Mus musculus Ankrd46 (Ankyrin repeat domain-containing protein 46)

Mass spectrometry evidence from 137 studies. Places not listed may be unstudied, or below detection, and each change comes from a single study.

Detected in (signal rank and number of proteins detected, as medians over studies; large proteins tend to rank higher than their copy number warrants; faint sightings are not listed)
adipose tissue	no. 2200 of 6500 (1 study)
dorsal root ganglion	no. 2400 of 7900 (3 studies, 2200 to 2900)
hepatocytes	no. 2300 of 6600 (3 studies, 2100 to 3900)
cerebral microvessels	no. 1400 of 2300 (1 study)
hepatoma cells	no. 2800 of 8600 (1 study)
retina	no. 2600 of 6100 (5 studies, 1100 to 3700)
GT1-7 cells	no. 2100 of 3700 (1 study)
lung adenocarcinoma cells	no. 2600 of 5500 (1 study)
CGR8 cells	no. 2700 of 6000 (1 study)
primary myoblasts	no. 2500 of 5000 (2 studies, 1700 to 3400)
neural retina	no. 2700 of 5300 (1 study)
cerebellum	no. 3000 of 6600 (3 studies, 2700 to 3400)
cortex	no. 3100 of 6700 (1 study)
mast cells	no. 3100 of 6600 (1 study)
mini-oocytes	no. 3000 of 6000 (1 study)
C2C12 cells	no. 3300 of 7200 (1 study)
immortalized macrophages	no. 2800 of 4900 (1 study)
testis	no. 4000 of 9600 (2 studies, 2000 to 6000)
hippocampus	no. 3300 of 6500 (11 studies, middle half 2600 to 3800)
cortical neurons	no. 3300 of 6500 (4 studies, 2900 to 5800)
bEnd.3 cells	no. 3000 of 5300 (2 studies, 2900 to 3200)
CD4+ T cells	no. 3600 of 7400 (3 studies, 2700 to 5000)
glomerulus	no. 3300 of 6300 (3 studies, 2300 to 3700)
MIN6 cells	no. 3800 of 8300 (1 study)
striatum	no. 3300 of 6100 (2 studies, 2900 to 3700)
embryonic fibroblasts	no. 3700 of 7700 (7 studies, 1900 to 5300)
intestine	no. 3800 of 7800 (2 studies, 2900 to 4700)
muscle stem cells	no. 3300 of 5900 (2 studies, 2200 to 4400)
spinal cord	no. 3600 of 6900 (1 study)
thymus	no. 3900 of 8000 (1 study)
prefrontal cortex	no. 3600 of 6400 (1 study)
Neuro-2a cells	no. 3800 of 7200 (2 studies, 3100 to 4500)
brain	no. 3800 of 7200 (10 studies, middle half 3500 to 4500)
hippocampal neurons	no. 3800 of 7300 (2 studies, 3000 to 4600)
IMG microglial cells	no. 4000 of 7700 (2 studies, 3400 to 4500)
splenic red pulp macrophages	no. 3700 of 6400 (1 study)
fibroblasts	no. 4100 of 7900 (1 study)
forebrain excitatory neurons	no. 3200 of 4700 (1 study)
BV-2 cells	no. 4200 of 8100 (1 study)
NIH-3T3 cells	no. 3900 of 6800 (1 study)
liver-recruited macrophages	no. 3200 of 4600 (1 study)
J774A.1 cells	no. 3700 of 5900 (1 study)
liver	no. 4000 of 6800 (12 studies, middle half 3500 to 4600)
astrocytes	no. 3900 of 6200 (1 study)
microglia	no. 4000 of 6600 (4 studies, 3600 to 4900)
pancreatic cancer cells	no. 4100 of 7100 (1 study)
embryonic stem cells	no. 3800 of 5800 (6 studies, 2600 to 4900)
spinal cord stem cell cultures	no. 4400 of 7700 (1 study)
CD8+ T cells	no. 4200 of 6900 (4 studies, 4000 to 4600)
ML-1 cells	no. 4300 of 7100 (1 study)
hematopoietic progenitor cells	no. 4200 of 6600 (1 study)
cardiac outflow tract	no. 4100 of 6200 (1 study)
lung	no. 4700 of 7700 (6 studies, 3600 to 5400)
immortalized bone marrow-derived macrophages	no. 4200 of 6300 (1 study)
gonadal adipose tissue	no. 4200 of 6400 (1 study)
skeletal muscle	no. 4600 of 7500 (2 studies, 4000 to 5300)
cerebral cortex	no. 4500 of 7000 (5 studies, 2300 to 5600)
sciatic nerve	no. 4500 of 7000 (3 studies, 4200 to 4800)
B16-F10 cells	no. 4700 of 7400 (1 study)
ovary	no. 4900 of 7900 (1 study)
kidney	no. 4800 of 7500 (4 studies, 3600 to 6200)
kidney glomerulus	no. 5400 of 8800 (1 study)
stomach	no. 5000 of 7700 (2 studies, 4800 to 5200)
primary neurons	no. 5500 of 9200 (1 study)
podocytes	no. 5100 of 7400 (1 study)
Hepa 1-6 cells	no. 5200 of 7800 (1 study)
glomeruli	no. 6600 of 9700 (1 study)

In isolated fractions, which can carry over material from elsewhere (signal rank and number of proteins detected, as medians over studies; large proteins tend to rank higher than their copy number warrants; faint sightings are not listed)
hepatic stellate cells, membranes	no. 1200 of 3900 (1 study)
small intestinal epithelial cells, membranes	no. 1700 of 6400 (1 study)

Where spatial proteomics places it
endoplasmic reticulum and golgi apparatus	E14TG2a cells

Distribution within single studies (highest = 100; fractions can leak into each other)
microglia 100, BV-2 cells 99, cultured microglia 38
dorsal root ganglion 100, dorsal spinal cord 63, sciatic nerve 47
fractions of 4T1 cells: small extracellular vesicles 100, 2800 g pellet 76, large extracellular vesicles 51, motile vesicles 36, down to blebbisomes 31

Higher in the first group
LPS and IL-4 (24 h) vs naive — CD19+ B cells sorted from lymph nodes of adult C57BL/6 mice — 3.7x (n=3)
anti-CD40 + IL-4 (40 h) vs naive — B cells purified from lymph nodes of adult C57BL/6 mice — 2.6x (n=3)
anti-IgM + anti-CD40 (40 h) vs naive — B cells purified from lymph nodes of adult C57BL/6 mice — 2.6x (n=3)
anti-IgM + anti-CD40 + IL-4 (40 h) vs naive — B cells purified from lymph nodes of adult C57BL/6 mice — 3.4x (n=3)
anti-IgM + IL-4 (40 h) vs naive — B cells purified from lymph nodes of adult C57BL/6 mice — 3.4x (n=3)
CD3/CD28 stimulation for 48 h vs not stimulated, Foxk1 knockout — CD8+ T cells from wild-type mice — 1.8x (n=4)
IgE and IL-4 vs untreated — cultured primary mouse mast cells — 1.6x (n=4)
IL-4 and IL-33 vs untreated — cultured primary mouse mast cells — 1.8x (n=4)
cold (5 °C) vs thermoneutral (30 °C), 3 weeks — subcutaneous white adipose tissue of male C57BL/6J mice — 1.7x (n=5)

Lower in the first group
Myc knockout vs control — splenic follicular B cells from mice, sorted and activated in culture with anti-IgM and IL-4 for 24 h — 2.7x (n=3)
C. rodentium-attached vs non-attached cells, CRM12 infection at 6 dpi — EpCAM+ colonic epithelial cells sorted from distal colon of C57BL/6 mice — 1.4x (n=3)
cycloheximide vs none, during 4.5 h anti-CD3 restimulation, wild type — in vitro activated cytotoxic T lymphocytes from mouse, maintained in IL-2 — 1.6x (n=4)
cycloheximide vs none, during 4.5 h anti-CD3 restimulation, Usp30 knockout — in vitro activated cytotoxic T lymphocytes from mouse, maintained in IL-2 — 1.6x (n=4)
cyclopiazonic acid (36 h) vs untreated — cranial motor neurons induced from mouse embryonic stem cells — 1.3x (n=2)
48 h vs 0 h — mouse embryonic stem cell-derived gastruloids — quantified only in 0 h (n=3)
120 h vs 0 h — mouse embryonic stem cell-derived gastruloids — quantified only in 0 h (n=3)
hepatocyte Tsc1 knockout with RagA GTP vs wild type — livers of adult female mice after 24 h fasting — 1.5x (n=4)
liver-specific Lonp1 knockout vs wild type — liver of mice — 2.5x (n=3)
Neisseria OMVs (50 µg/mL, 24 h) vs PBS — mouse macrophages in culture — 1.6x (n=3)
round spermatids vs late diplotene spermatocytes — sorted male germ cells from mouse testis — 2.3x (n=3)
UCP1 C253A mutant vs wild type, both after 12 weeks of high-fat high-sucrose diet — subcutaneous adipose tissue of female mice — 1.4x

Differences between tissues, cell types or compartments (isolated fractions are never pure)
MoVes vs small EVs — extracellular vesicles from mouse 4T1 breast cancer cells — 2.5x lower (n=3)
dorsal spinal cord vs dorsal root ganglia — Mus musculus — 1.6x lower (n=6)
kidney vs brain — Mus musculus — 1.5x lower (n=2)